Title: Actr3b Actin related protein 3B in Rattus norvegicus [F1LY09]

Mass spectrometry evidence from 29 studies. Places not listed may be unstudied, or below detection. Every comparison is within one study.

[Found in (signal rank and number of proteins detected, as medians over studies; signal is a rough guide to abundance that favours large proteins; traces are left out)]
bone marrow mesenchymal stromal cells — rank 570 of 7300 (1 study)
brain — rank 850 of 3300 (5 studies, 520 to 1100)
frontal cortex — rank 1300 of 5800 (2 studies, 1200 to 1500)
PC12 cells — rank 1100 of 3600 (1 study)
neocortex — rank 1200 of 3300 (1 study)
hippocampus — rank 1400 of 4600 (8 studies, middle half 920 to 1600)
medial amygdala — rank 1600 of 4500 (1 study)
spinal cord — rank 2000 of 6700 (2 studies, 1400 to 2600)
visual cortex — rank 1200 of 1900 (1 study)
medial prefrontal cortex — rank 2300 of 4500 (1 study)
cerebellum molecular layer — rank 2500 of 5100 (1 study)
cortical neurons — rank 2400 of 4700 (1 study)
cerebellar white matter — rank 3000 of 4900 (1 study)
neurointermediate lobe of pituitary — rank 4500 of 7400 (2 studies, 4400 to 4700)
INS-1E cells — rank 6200 of 10000 (1 study)

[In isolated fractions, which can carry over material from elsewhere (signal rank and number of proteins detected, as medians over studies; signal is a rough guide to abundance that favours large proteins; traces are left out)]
brain, synaptic vesicles — rank 280 of 2300 (2 studies, 260 to 300)
frontal cortex, synaptosomes — rank 1400 of 6700 (1 study)

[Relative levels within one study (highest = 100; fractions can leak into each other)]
fractions of INS-1E cells: nucleus 100, cytoplasm 95, whole 30, membranes 12

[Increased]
spontaneously hypertensive vs normotensive Wistar Kyoto rats at 30 weeks, in cerebral arteries of spontaneously hypertensive rats vs cerebral arteries of Wistar Kyoto rats: 1.8x (n=4)

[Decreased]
NHE6 knockout vs wild type, in hippocampus of 8.5-month-old male rats: 1.3x (n=7)

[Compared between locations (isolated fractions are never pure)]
brain vs liver, in Rattus norvegicus: quantified only in brain (n=3)
cytoplasm vs total lysate, in Rattus norvegicus INS-1E cells: 1.9x higher (n=3)
nucleus vs total lysate, in Rattus norvegicus INS-1E cells: 2.8x higher (n=3)